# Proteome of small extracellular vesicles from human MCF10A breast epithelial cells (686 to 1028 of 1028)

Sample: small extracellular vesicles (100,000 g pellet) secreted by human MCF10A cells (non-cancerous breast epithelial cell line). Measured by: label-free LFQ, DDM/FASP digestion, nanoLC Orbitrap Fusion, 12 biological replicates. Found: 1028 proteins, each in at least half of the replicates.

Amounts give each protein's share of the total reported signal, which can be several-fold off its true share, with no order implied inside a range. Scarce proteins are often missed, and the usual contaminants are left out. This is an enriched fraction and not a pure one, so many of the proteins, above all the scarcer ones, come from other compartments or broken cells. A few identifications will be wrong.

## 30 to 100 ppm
• Alanine--tRNA ligase, cytoplasmic (AARS1) | annotated in: cytoplasm and nucleus
• Multidrug resistance-associated protein 1 (ABCC1) | annotated in: cell membrane and basolateral cell membrane
• Costars family protein ABRACL (ABRACL)
• Cytoplasmic aconitate hydratase (ACO1) | annotated in: cytoplasm and cytosol
• Low molecular weight phosphotyrosine protein phosphatase (ACP1) | annotated in: cytoplasm
• Long-chain-fatty-acid--CoA ligase 4 (ACSL4) | annotated in: mitochondrion and peroxisome
• Alpha-actinin-1 (ACTN1) | annotated in: cytoplasm and cytoskeleton
• Alcohol dehydrogenase class-3 (ADH5) | annotated in: cytoplasm
• Adenylosuccinate lyase (ADSL)
• Aminoacyl tRNA synthase complex-interacting multifunctional protein 2 (AIMP2) | annotated in: cytoplasm and cytosol
• Acidic leucine-rich nuclear phosphoprotein 32 family member E (ANP32E) | annotated in: cytoplasm and nucleus
• Annexin A8 (ANXA8/ANXA8L1)
• AP-2 complex subunit mu (AP2M1) | annotated in: cell membrane and membrane
• PRA1 family protein 3 (ARL6IP5) | annotated in: endoplasmic reticulum and cell membrane
• Argininosuccinate synthase (ASS1) | annotated in: cytoplasm and cytosol
• Phospholipid-transporting ATPase IG (ATP11C) | annotated in: cell membrane and endoplasmic reticulum
• Attractin (ATRN) | annotated in: cell membrane and secreted
• BAR/IMD domain-containing adapter protein 2 (BAIAP2) | annotated in: cytoplasm and membrane
• Protein BRICK1 (BRK1) | annotated in: cytoplasm and cytoskeleton
• Butyrophilin subfamily 2 member A1 (BTN2A1) | annotated in: membrane
• Calpain-7 (CAPN7) | annotated in: nucleus
• Catalase (CAT) | annotated in: peroxisome
• Hsp90 co-chaperone Cdc37 (CDC37) | annotated in: cytoplasm
• Calcineurin B homologous protein 1 (CHP1) | annotated in: nucleus and cytoplasm
• Calcium and integrin-binding protein 1 (CIB1) | annotated in: membrane and cell membrane
• CDGSH iron-sulfur domain-containing protein 2 (CISD2) | annotated in: endoplasmic reticulum and mitochondrion
• Tetranectin (CLEC3B) | annotated in: secreted
• Clathrin light chain B (CLTB) | annotated in: cytoplasmic vesicle membrane and membrane
• Protein canopy homolog 2 (CNPY2) | annotated in: endoplasmic reticulum
• Collagen alpha-1(I) chain (COL1A1) | annotated in: secreted and extracellular space
• Coatomer subunit alpha (COPA) | annotated in: cytoplasm and Golgi
• Coatomer subunit beta' (COPB2) | annotated in: cytoplasm and cytosol
• Coactosin-like protein (COTL1) | annotated in: cytoplasm and cytoskeleton
• Copine-2 (CPNE2) | annotated in: cytoplasm and nucleus
• CTP synthase 1 (CTPS1) | annotated in: cytoplasm and cytosol
• Cathepsin D (CTSD) | annotated in: lysosome and melanosome
• ATP-dependent RNA helicase DDX3X (DDX3X/DDX3Y) | annotated in: cell membrane and nucleus
• Dehydrogenase/reductase SDR family member 7 (DHRS7) | annotated in: endoplasmic reticulum
• Disco-interacting protein 2 homolog C (DIP2C)
• Dynein axonemal heavy chain 9 (DNAH9) | annotated in: cytoplasm and cytoskeleton
• 5-hydroxymethyl-dUMP N-hydrolase (DNPH1) | annotated in: cytoplasm and nucleus
• 116 kDa U5 small nuclear ribonucleoprotein component (EFTUD2) | annotated in: nucleus
• Epidermal growth factor receptor (EGFR) | annotated in: cell membrane and endoplasmic reticulum
• Eukaryotic translation initiation factor 1 (EIF1/EIF1B) | annotated in: cytoplasm
• Eukaryotic translation initiation factor 3 subunit B (EIF3B) | annotated in: cytoplasm and stress granule
• Alpha-endosulfine (ENSA) | annotated in: cytoplasm
• Ephrin type-A receptor 7 (EPHA7) | annotated in: cell membrane
• Ephrin type-B receptor 2 (EPHB2) | annotated in: cell membrane and cell projection
• Ephrin type-B receptor 4 (EPHB4) | annotated in: cell membrane
• Epoxide hydrolase 1 (EPHX1) | annotated in: microsome membrane and endoplasmic reticulum
• Endoplasmic reticulum-Golgi intermediate compartment protein 1 (ERGIC1) | annotated in: endoplasmic reticulum and Golgi
• Erlin-1 (ERLIN1) | annotated in: endoplasmic reticulum
• ERO1-like protein alpha (ERO1A) | annotated in: endoplasmic reticulum and Golgi
• S-formylglutathione hydrolase (ESD) | annotated in: cytoplasm and cytoplasmic vesicle
• Exostosin-1 (EXT1) | annotated in: Golgi and endoplasmic reticulum
• Protein FAM171A1 (FAM171A1) | annotated in: cell membrane
• Protein FAM234A (FAM234A) | annotated in: membrane
• Farnesyl pyrophosphate synthase (FDPS) | annotated in: cytoplasm
• Peptidyl-prolyl cis-trans isomerase FKBP4 (FKBP4) | annotated in: cytoplasm and cytosol
• Ferritin heavy chain (FTH1) | annotated in: cytoplasm and lysosome
• Glycine--tRNA ligase (GARS1) | annotated in: cytoplasm and cell projection
• Trifunctional purine biosynthetic protein adenosine-3 (GART)
• Gamma-glutamylcyclotransferase (GGCT)
• Glyoxalase domain-containing protein 4 (GLOD4) | annotated in: mitochondrion
• Guanine nucleotide-binding protein G(I)/G(S)/G(O) subunit gamma-7 (GNG7) | annotated in: cell membrane
• N-acetylglucosamine-6-sulfatase (GNS) | annotated in: lysosome
• Golgi integral membrane protein 4 (GOLIM4) | annotated in: Golgi and endosome membrane
• Golgi membrane protein 1 (GOLM1) | annotated in: Golgi
• Aspartate aminotransferase, cytoplasmic (GOT1) | annotated in: cytoplasm
• G protein-coupled receptor kinase 6 (GRK6) | annotated in: membrane
• Glutathione S-transferase Mu 2 (GSTM2) | annotated in: cytoplasm
• Glutathione S-transferase Mu 3 (GSTM3) | annotated in: cytoplasm
• Very-long-chain (3R)-3-hydroxyacyl-CoA dehydratase 3 (HACD3) | annotated in: endoplasmic reticulum
• Heme-binding protein 2 (HEBP2) | annotated in: cytoplasm and mitochondrion
• Heterogeneous nuclear ribonucleoprotein H (HNRNPH1) | annotated in: nucleus and nucleoplasm
• Very-long-chain 3-oxoacyl-CoA reductase (HSD17B12) | annotated in: endoplasmic reticulum
• Serine protease HTRA1 (HTRA1) | annotated in: cell membrane and secreted
• Immediate early response 3-interacting protein 1 (IER3IP1) | annotated in: endoplasmic reticulum
• Inositol polyphosphate-5-phosphatase A (INPP5A) | annotated in: cell membrane and cell projection
• Importin-5 (IPO5) | annotated in: cytoplasm and nucleus
• E3 ubiquitin-protein ligase Itchy homolog (ITCH) | annotated in: cell membrane and cytoplasm
• Integrin alpha-7 (ITGA7) | annotated in: membrane
• BTB/POZ domain-containing protein KCTD12 (KCTD12) | annotated in: presynaptic cell membrane and postsynaptic cell membrane
• Importin subunit alpha-1 (KPNA2) | annotated in: cytoplasm and nucleus
• Cytosol aminopeptidase (LAP3) | annotated in: cytoplasm
• VIP36-like protein (LMAN2L) | annotated in: endoplasmic reticulum and Golgi
• Leucyl-cystinyl aminopeptidase (LNPEP) | annotated in: cell membrane and secreted
• Lysozyme C (LYZ) | annotated in: secreted
• Mesencephalic astrocyte-derived neurotrophic factor (MANF) | annotated in: secreted and endoplasmic reticulum
• Methionine--tRNA ligase, cytoplasmic (MARS1) | annotated in: cytoplasm and cytosol
• Cell surface glycoprotein MUC18 (MCAM) | annotated in: membrane
• MTOR-associated protein MEAK7 (MEAK7) | annotated in: membrane and cytoplasm
• Misshapen-like kinase 1 (MINK1) | annotated in: cytoplasm and postsynaptic density
• Mannose-P-dolichol utilization defect 1 protein (MPDU1) | annotated in: membrane
• Myeloid-associated differentiation marker (MYADM) | annotated in: membrane
• NAD(P)H-hydrate epimerase (NAXE) | annotated in: mitochondrion and secreted
• Protein NDNF (NDNF) | annotated in: secreted
• Protein NDRG1 (NDRG1) | annotated in: cytoplasm and cytosol
• Merlin (NF2) | annotated in: cell projection and filopodium membrane
• Protein Niban 2 (NIBAN2) | annotated in: cytoplasm and cytosol
• Nucleolar complex protein 2 homolog (NOC2L) | annotated in: nucleus and nucleoplasm
• Obg-like ATPase 1 (OLA1) | annotated in: cytoplasm and nucleus
• Polyadenylate-binding protein 1 (PABPC1/PABPC3/PABPC4) | annotated in: cytoplasm and stress granule
• Platelet-activating factor acetylhydrolase IB subunit beta (PAFAH1B1) | annotated in: cytoplasm and cytoskeleton
• Phosphoprotein associated with glycosphingolipid-enriched microdomains 1 (PAG1) | annotated in: cell membrane
• Alpha-parvin (PARVA) | annotated in: cell junction and focal adhesion
• Poly(rC)-binding protein 2 (PCBP2) | annotated in: nucleus and cytoplasm
• Proliferating cell nuclear antigen (PCNA) | annotated in: nucleus
• Prefoldin subunit 2 (PFDN2) | annotated in: nucleus and cytoplasm
• Peptidyl-prolyl cis-trans isomerase NIMA-interacting 4 (PIN4) | annotated in: nucleus and nucleolus
• Phosphatidylinositol 4-phosphate 5-kinase type-1 alpha (PIP5K1A/PIPSL) | annotated in: cell membrane and cytoplasm
• Phosphatidylinositol transfer protein beta isoform (PITPNB) | annotated in: Golgi and endoplasmic reticulum
• Urokinase plasminogen activator surface receptor (PLAUR) | annotated in: cell membrane and cell projection
• Phospholipid scramblase 1 (PLSCR1) | annotated in: cell membrane and nucleus
• Purine nucleoside phosphorylase (PNP) | annotated in: cytoplasm
• Peroxiredoxin-4 (PRDX4) | annotated in: cytoplasm and endoplasmic reticulum
• cAMP-dependent protein kinase type II-alpha regulatory subunit (PRKAR2A) | annotated in: cytoplasm and cell membrane
• Pre-mRNA-processing factor 19 (PRPF19) | annotated in: nucleus and nucleoplasm
• Pre-mRNA-processing-splicing factor 8 (PRPF8) | annotated in: nucleus
• Ribose-phosphate pyrophosphokinase 1 (PRPS1)
• Serine protease 23 (PRSS23) | annotated in: secreted
• Presenilin-1 (PSEN1) | annotated in: endoplasmic reticulum and Golgi
• Proteasome subunit beta type-3 (PSMB3) | annotated in: cytoplasm and nucleus
• Proteasome subunit beta type-7 (PSMB7) | annotated in: cytoplasm and nucleus
• 26S proteasome regulatory subunit 7 (PSMC2) | annotated in: cytoplasm
• 26S proteasome regulatory subunit 8 (PSMC5) | annotated in: cytoplasm and nucleus
• 26S proteasome non-ATPase regulatory subunit 11 (PSMD11) | annotated in: nucleus and cytoplasm
• 26S proteasome non-ATPase regulatory subunit 13 (PSMD13)
• Receptor-type tyrosine-protein phosphatase kappa (PTPRK) | annotated in: cell junction and adherens junction
• Ras-related protein Rab-18 (RAB18) | annotated in: endoplasmic reticulum and Golgi
• Ras-related protein Rab-22A (RAB22A) | annotated in: endosome membrane and cell membrane
• Ras-related protein Rab-23 (RAB23) | annotated in: cell membrane and cytoplasm
• Ras-related protein Rab-27B (RAB27B) | annotated in: membrane and late endosome
• Ras-related protein Rab-5B (RAB5B) | annotated in: cell membrane and early endosome membrane
• UV excision repair protein RAD23 homolog B (RAD23B) | annotated in: nucleus and cytoplasm
• Arginine--tRNA ligase, cytoplasmic (RARS1) | annotated in: cytoplasm and cytosol
• Reticulocalbin-2 (RCN2) | annotated in: endoplasmic reticulum
• Raftlin (RFTN1) | annotated in: cell membrane and cytoplasm
• Large ribosomal subunit protein uL22 (RPL17) | annotated in: cytoplasm
• Large ribosomal subunit protein eL28 (RPL28) | annotated in: cytoplasm
• Large ribosomal subunit protein eL32 (RPL32) | annotated in: cytoplasm
• Large ribosomal subunit protein eL34 (RPL34) | annotated in: cytoplasm and cytosol
• Large ribosomal subunit protein uL18 (RPL5) | annotated in: cytoplasm and nucleus
• Large ribosomal subunit protein eL6 (RPL6) | annotated in: cytoplasm and cytosol
• Large ribosomal subunit protein eL8 (RPL7A) | annotated in: cytoplasm
• Large ribosomal subunit protein uL10 (RPLP0/RPLP0P6) | annotated in: nucleus and cytoplasm
• Small ribosomal subunit protein uS17 (RPS11) | annotated in: cytoplasm and nucleus
• Small ribosomal subunit protein eS24 (RPS24) | annotated in: cytoplasm and nucleus
• Small ribosomal subunit protein eS25 (RPS25) | annotated in: cytoplasm
• Serine--tRNA ligase, cytoplasmic (SARS1) | annotated in: cytoplasm and nucleus
• 45 kDa calcium-binding protein (SDF4) | annotated in: Golgi and cytoplasm
• Protein shisa-2 homolog (SHISA2) | annotated in: endoplasmic reticulum
• S-phase kinase-associated protein 1 (SKP1)
• Monocarboxylate transporter 10 (SLC16A10) | annotated in: cell membrane and basolateral cell membrane
• Sodium-coupled neutral amino acid transporter 3 (SLC38A3) | annotated in: cell membrane and basolateral cell membrane
• Sodium-dependent multivitamin transporter (SLC5A6) | annotated in: cell membrane and apical cell membrane
• Cationic amino acid transporter 2 (SLC7A2) | annotated in: cell membrane
• Cationic amino acid transporter 3 (SLC7A3) | annotated in: cell membrane
• Synaptosomal-associated protein 29 (SNAP29) | annotated in: cytoplasm and Golgi
• U1 small nuclear ribonucleoprotein 70 kDa (SNRNP70) | annotated in: nucleus and nucleoplasm
• Spastin (SPAST) | annotated in: membrane and endoplasmic reticulum
• Proto-oncogene tyrosine-protein kinase Src (SRC) | annotated in: cell membrane and mitochondrion
• SLIT-ROBO Rho GTPase-activating protein 2 (SRGAP2/SRGAP2B/SRGAP2C) | annotated in: cell membrane and cell projection
• Signal recognition particle 9 kDa protein (SRP9) | annotated in: cytoplasm
• Syntaxin-2 (STX2) | annotated in: membrane
• Trans-Golgi network integral membrane protein 2 (TGOLN2) | annotated in: cell membrane and Golgi
• Transketolase (TKT)
• Transmembrane 9 superfamily member 4 (TM9SF4) | annotated in: membrane and Golgi
• Transmembrane emp24 domain-containing protein 1 (TMED1) | annotated in: cell membrane and endoplasmic reticulum
• Cell cycle control protein 50A (TMEM30A) | annotated in: membrane and cell membrane
• Transmembrane protein 33 (TMEM33) | annotated in: endoplasmic reticulum and melanosome
• Transmembrane protein 43 (TMEM43) | annotated in: endoplasmic reticulum and nucleus
• Thioredoxin-related transmembrane protein 1 (TMX1) | annotated in: endoplasmic reticulum and mitochondrion
• Tumor necrosis factor receptor superfamily member 10B (TNFRSF10B) | annotated in: membrane
• Translationally-controlled tumor protein (TPT1) | annotated in: cytoplasm
• Tubulin alpha-1A chain (TUBA1A/TUBA3D/TUBA3C/…) | annotated in: cytoplasm and cytoskeleton
• UDP-glucose:glycoprotein glucosyltransferase 1 (UGGT1) | annotated in: endoplasmic reticulum
• UL16-binding protein 3 (ULBP3) | annotated in: cell membrane
• Non-selective voltage-gated ion channel VDAC2 (VDAC2) | annotated in: mitochondrion and membrane
• Xaa-Pro aminopeptidase 1 (XPNPEP1) | annotated in: cytoplasm and cytosol
• X-ray repair cross-complementing protein 6 (XRCC6) | annotated in: nucleus and chromosome
• Synaptobrevin homolog YKT6 (YKT6) | annotated in: cytoplasm and cytosol
• CAAX prenyl protease 1 homolog (ZMPSTE24) | annotated in: endoplasmic reticulum and nucleus

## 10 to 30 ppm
• Alpha-centractin (ACTR1A) | annotated in: cytoplasm and cytoskeleton
• Actin-related protein 2 (ACTR2) | annotated in: cytoplasm and cytoskeleton
• Acylphosphatase-1 (ACYP1)
• Disintegrin and metalloproteinase domain-containing protein 15 (ADAM15) | annotated in: endomembrane system and cell junction
• Axin interactor, dorsalization-associated protein (AIDA)
• Alkaline phosphatase, tissue-nonspecific isozyme (ALPL) | annotated in: cell membrane and extracellular vesicle membrane
• Amyloid-beta precursor protein (APP) | annotated in: cell membrane and membrane
• Rho guanine nucleotide exchange factor 39 (ARHGEF39) | annotated in: cell membrane
• Actin-related protein 2/3 complex subunit 2 (ARPC2) | annotated in: cytoplasm and cytoskeleton
• Asparagine synthetase [glutamine-hydrolyzing] (ASNS)
• Atlastin-3 (ATL3) | annotated in: endoplasmic reticulum
• V-type proton ATPase catalytic subunit A (ATP6V1A) | annotated in: cytoplasm and cytosol
• Ataxin-10 (ATXN10) | annotated in: cytoplasm and perinuclear region
• Zinc-alpha-2-glycoprotein (AZGP1) | annotated in: secreted
• Complement component 1 Q subcomponent-binding protein, mitochondrial (C1QBP) | annotated in: mitochondrion and nucleus
• Calcyclin-binding protein (CACYBP) | annotated in: nucleus and cytoplasm
• Calpain-2 catalytic subunit (CAPN2) | annotated in: cytoplasm and cell membrane
• Cell division cycle-associated protein 3 (CDCA3) | annotated in: cytoplasm and cytosol
• Contactin-1 (CNTN1) | annotated in: cell membrane
• Collagen alpha-3(VI) chain (COL6A3) | annotated in: secreted and extracellular space
• Catechol O-methyltransferase (COMT) | annotated in: cytoplasm and cell membrane
• Coronin-1C (CORO1C) | annotated in: cell membrane and cell projection
• Adapter molecule crk (CRK) | annotated in: cytoplasm and cell membrane
• Crk-like protein (CRKL)
• Casein kinase I isoform alpha (CSNK1A1/CSNK1A1L) | annotated in: cytoplasm and cytoskeleton
• Casein kinase I isoform gamma-2 (CSNK1G2/CSNK1G1/CSNK1G3) | annotated in: cytoplasm and cell cortex
• Chondroitin sulfate proteoglycan 4 (CSPG4) | annotated in: cell membrane and apical cell membrane
• Protein CutA (CUTA)
• DNA damage-binding protein 1 (DDB1) | annotated in: cytoplasm and nucleus
• 7-dehydrocholesterol reductase (DHCR7) | annotated in: endoplasmic reticulum
• ATP-dependent RNA helicase DHX15 (DHX15) | annotated in: nucleus and nucleolus
• Dynamin-1-like protein (DNM1L) | annotated in: cytoplasm and cytosol
• Dolichol-phosphate mannosyltransferase subunit 1 (DPM1) | annotated in: endoplasmic reticulum
• Enhancer of mRNA-decapping protein 4 (EDC4) | annotated in: cytoplasm and p-body
• Eukaryotic translation initiation factor 3 subunit A (EIF3A) | annotated in: cytoplasm
• Elongin-B (ELOB) | annotated in: nucleus
• ER membrane protein complex subunit 1 (EMC1) | annotated in: endoplasmic reticulum
• Band 4.1-like protein 5 (EPB41L5) | annotated in: cytoplasm and cell junction
• Endoplasmic reticulum-Golgi intermediate compartment protein 2 (ERGIC2) | annotated in: endoplasmic reticulum and Golgi
• Enhancer of rudimentary homolog (ERH) | annotated in: nucleus
• Erlin-2 (ERLIN2) | annotated in: endoplasmic reticulum
• Extended synaptotagmin-1 (ESYT1) | annotated in: endoplasmic reticulum and cell membrane
• Protein FAM3C (FAM3C) | annotated in: secreted and cytoplasmic vesicle
• Tumor necrosis factor receptor superfamily member 6 (FAS) | annotated in: cell membrane and membrane raft
• Polypeptide N-acetylgalactosaminyltransferase 2 (GALNT2) | annotated in: Golgi and secreted
• Grancalcin (GCA) | annotated in: cytoplasm and cytoplasmic granule membrane
• Guanine nucleotide-binding protein G(I)/G(S)/G(O) subunit gamma-2 (GNG2) | annotated in: cell membrane
• Vesicle transport protein GOT1B (GOLT1B) | annotated in: Golgi
• Melatonin-related receptor (GPR50) | annotated in: cell membrane and postsynaptic density
• G-protein coupled receptor family C group 5 member B (GPRC5B) | annotated in: cell membrane and cytoplasmic vesicle membrane
• G protein-regulated inducer of neurite outgrowth 1 (GPRIN1) | annotated in: cell membrane and cell projection
• Hyaluronan and proteoglycan link protein 3 (HAPLN3) | annotated in: secreted and extracellular space
• Signal peptide peptidase (HM13) | annotated in: endoplasmic reticulum and membrane
• Heterogeneous nuclear ribonucleoprotein A1 (HNRNPA1/HNRNPA1L2) | annotated in: nucleus and cytoplasm
• Heterogeneous nuclear ribonucleoprotein D0 (HNRNPD) | annotated in: nucleus and cytoplasm
• Heterogeneous nuclear ribonucleoprotein R (HNRNPR) | annotated in: nucleus and microsome
• Hyccin (HYCC1) | annotated in: cytoplasm and cytosol
• Isocitrate dehydrogenase [NADP] cytoplasmic (IDH1) | annotated in: cytoplasm and cytosol
• Insulin-like growth factor 1 receptor (IGF1R) | annotated in: cell membrane
• Insulin-like growth factor-binding protein 2 (IGFBP2) | annotated in: secreted
• Importin-7 (IPO7) | annotated in: cytoplasm and nucleus
• Tyrosine-protein kinase JAK1 (JAK1) | annotated in: endomembrane system
• Keratinocyte-associated transmembrane protein 2 (KCT2) | annotated in: membrane
• Delta(14)-sterol reductase LBR (LBR) | annotated in: nucleus and endoplasmic reticulum
• Dual specificity mitogen-activated protein kinase kinase 2 (MAP2K2/MAP2K1) | annotated in: cytoplasm and membrane
• Microtubule-associated protein RP/EB family member 2 (MAPRE2) | annotated in: cytoplasm and cytoskeleton
• LRP chaperone MESD (MESD) | annotated in: endoplasmic reticulum
• Malectin (MLEC) | annotated in: endoplasmic reticulum
• 55 kDa erythrocyte membrane protein (MPP1) | annotated in: cell membrane and cell projection
• Asparagine--tRNA ligase, cytoplasmic (NARS1) | annotated in: cytoplasm
• Nucleolar protein 56 (NOP56) | annotated in: nucleus and nucleolus
• Neurogenic locus notch homolog protein 1 (NOTCH1) | annotated in: cell membrane and late endosome membrane
• Sterol-4-alpha-carboxylate 3-dehydrogenase, decarboxylating (NSDHL) | annotated in: endoplasmic reticulum and lipid droplet
• Ubiquitin thioesterase OTUB1 (OTUB1) | annotated in: cytoplasm
• Prolyl 4-hydroxylase subunit alpha-1 (P4HA1) | annotated in: endoplasmic reticulum
• Proton-activated chloride channel (PACC1) | annotated in: cell membrane
• Paralemmin-1 (PALM) | annotated in: cell membrane and cell projection
• Xaa-Pro dipeptidase (PEPD)
• ATP-dependent 6-phosphofructokinase, platelet type (PFKP) | annotated in: cytoplasm
• 14 kDa phosphohistidine phosphatase (PHPT1) | annotated in: cytoplasm
• Peptidyl-prolyl cis-trans isomerase NIMA-interacting 1 (PIN1) | annotated in: nucleus and cytoplasm
• Type 1 phosphatidylinositol 4,5-bisphosphate 4-phosphatase (PIP4P1) | annotated in: late endosome membrane and lysosome
• Phospholipid scramblase 3 (PLSCR3) | annotated in: mitochondrion and nucleus
• Podocalyxin (PODXL) | annotated in: apical cell membrane and cell projection
• Pre-mRNA-processing factor 6 (PRPF6) | annotated in: nucleus and nucleoplasm
• 26S proteasome regulatory subunit 4 (PSMC1) | annotated in: cytoplasm and nucleus
• 26S proteasome regulatory subunit 6A (PSMC3) | annotated in: cytoplasm and nucleus
• 26S proteasome regulatory subunit 6B (PSMC4) | annotated in: cytoplasm and nucleus
• 26S proteasome non-ATPase regulatory subunit 12 (PSMD12)
• 26S proteasome non-ATPase regulatory subunit 3 (PSMD3)
• 26S proteasome non-ATPase regulatory subunit 6 (PSMD6)
• 26S proteasome non-ATPase regulatory subunit 7 (PSMD7)
• Proteasome activator complex subunit 1 (PSME1)
• Proteasome activator complex subunit 2 (PSME2)
• Receptor-type tyrosine-protein phosphatase alpha (PTPRA) | annotated in: cell membrane and cell junction
• Ras-related protein Rab-4A (RAB4A) | annotated in: membrane and cytoplasm
• Ran GTPase-activating protein 1 (RANGAP1) | annotated in: cytoplasm and nucleus
• RNA-binding protein 12B (RBM12B)
• Retinol dehydrogenase 11 (RDH11) | annotated in: endoplasmic reticulum
• Regucalcin (RGN) | annotated in: cytoplasm
• Aminopeptidase B (RNPEP) | annotated in: secreted
• Large ribosomal subunit protein uL16 (RPL10) | annotated in: cytoplasm
• Large ribosomal subunit protein uL5 (RPL11) | annotated in: nucleus and nucleolus
• Large ribosomal subunit protein uL11 (RPL12) | annotated in: cytoplasm
• Large ribosomal subunit protein eL43 (RPL37A/RPL37AP8) | annotated in: cytoplasm
• Small ribosomal subunit protein uS15 (RPS13) | annotated in: cytoplasm and nucleus
• Small ribosomal subunit protein uS12 (RPS23) | annotated in: cytoplasm and cytosol
• Small ribosomal subunit protein uS7 (RPS5) | annotated in: cytoplasm and nucleus
• Small ribosomal subunit protein eS7 (RPS7) | annotated in: cytoplasm and cytoskeleton
• Protein sidekick-2 (SDK2) | annotated in: cell membrane and synapse
• Protein transport protein Sec61 subunit beta (SEC61B) | annotated in: endoplasmic reticulum
• Septin-11 (SEPTIN11) | annotated in: cytoplasm and cytoskeleton
• Adapter SH3BGRL (SH3BGRL) | annotated in: cytoplasm and cytosol
• SH3 domain-containing kinase-binding protein 1 (SH3KBP1) | annotated in: cytoplasm and cytoskeleton
• Solute carrier family 23 member 2 (SLC23A2) | annotated in: cell membrane
• Sodium- and chloride-dependent creatine transporter 1 (SLC6A8) | annotated in: cell membrane and apical cell membrane
• SLIT and NTRK-like protein 5 (SLITRK5) | annotated in: membrane
• SWI/SNF-related matrix-associated actin-dependent regulator of chromatin subfamily A member 5 (SMARCA5) | annotated in: nucleus and chromosome
• Survival motor neuron protein (SMN1) | annotated in: nucleus and gem
• Small nuclear ribonucleoprotein Sm D1 (SNRPD1) | annotated in: cytoplasm and cytosol
• Signal peptidase complex subunit 2 (SPCS2) | annotated in: endoplasmic reticulum
• Spermidine synthase (SRM)
• Serine/arginine-rich splicing factor 1 (SRSF1) | annotated in: cytoplasm and nucleus
• Serine/arginine-rich splicing factor 6 (SRSF6) | annotated in: nucleus
• Lupus La protein (SSB) | annotated in: nucleus
• FACT complex subunit SSRP1 (SSRP1) | annotated in: nucleus and nucleolus
• E3 ubiquitin-protein ligase CHIP (STUB1) | annotated in: cytoplasm and nucleus
• Syntaxin-6 (STX6) | annotated in: Golgi and recycling endosome membrane
• FACT complex subunit SPT16 (SUPT16H) | annotated in: nucleus and chromosome
• TBC1 domain family member 10B (TBC1D10B) | annotated in: cytoplasm and cell membrane
• Transforming growth factor-beta-induced protein ig-h3 (TGFBI) | annotated in: secreted and extracellular space
• Ubiquilin-2 (UBQLN2/UBQLN1) | annotated in: cytoplasm and nucleus
• UDP-glucose 6-dehydrogenase (UGDH)
• Vacuolar protein sorting-associated protein 35 (VPS35) | annotated in: cytoplasm and membrane
• WD repeat-containing protein 48 (WDR48) | annotated in: nucleus and cytoplasm
• Protein wntless homolog (WLS) | annotated in: Golgi and cytoplasmic vesicle membrane
• Exportin-1 (XPO1) | annotated in: cytoplasm and nucleus
• X-ray repair cross-complementing protein 5 (XRCC5) | annotated in: nucleus and nucleolus
• Protein YIPF5 (YIPF5) | annotated in: endoplasmic reticulum and Golgi
• Zinc finger CCCH-type antiviral protein 1 (ZC3HAV1) | annotated in: cytoplasm and nucleus

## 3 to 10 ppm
• AP-1 complex subunit beta-1 (AP1B1) | annotated in: Golgi and cytoplasmic vesicle
• Coronin-1A (CORO1A) | annotated in: cytoplasm and cytoskeleton
• Diacylglycerol lipase-beta (DAGLB) | annotated in: cell membrane
• DnaJ homolog subfamily B member 1 (DNAJB1) | annotated in: cytoplasm and nucleus
• Eukaryotic translation initiation factor 3 subunit C (EIF3C/EIF3CL) | annotated in: cytoplasm
• Phenylalanine--tRNA ligase alpha subunit (FARSA) | annotated in: cytoplasm
• Leucine-rich repeat-containing protein 1 (LRRC1) | annotated in: cytoplasm and membrane
• Serine/threonine-protein kinase MARK2 (MARK2) | annotated in: cell membrane and cytoplasm
• Myb-binding protein 1A (MYBBP1A) | annotated in: cytoplasm and nucleus
• Non-POU domain-containing octamer-binding protein (NONO) | annotated in: nucleus and nucleolus
• Phosphatidylinositol 5-phosphate 4-kinase type-2 gamma (PIP4K2C) | annotated in: endoplasmic reticulum and cytoplasm
• 1-phosphatidylinositol 4,5-bisphosphate phosphodiesterase beta-3 (PLCB3) | annotated in: cytoplasm and membrane
• Protein POF1B (POF1B) | annotated in: cell junction and tight junction
• DNA-directed RNA polymerases I, II, and III subunit RPABC3 (POLR2H) | annotated in: nucleus and nucleolus
• Large ribosomal subunit protein eL27 (RPL27) | annotated in: cytoplasm and cytosol
• Small glutamine-rich tetratricopeptide repeat-containing protein alpha (SGTA) | annotated in: cytoplasm and nucleus
• Sodium bicarbonate cotransporter 3 (SLC4A7) | annotated in: basolateral cell membrane and apical cell membrane
• Spartin (SPART) | annotated in: cytoplasm and midbody
• Thyroglobulin (TG) | annotated in: secreted
• Tubulin--tyrosine ligase-like protein 12 (TTLL12) | annotated in: cytoplasm and midbody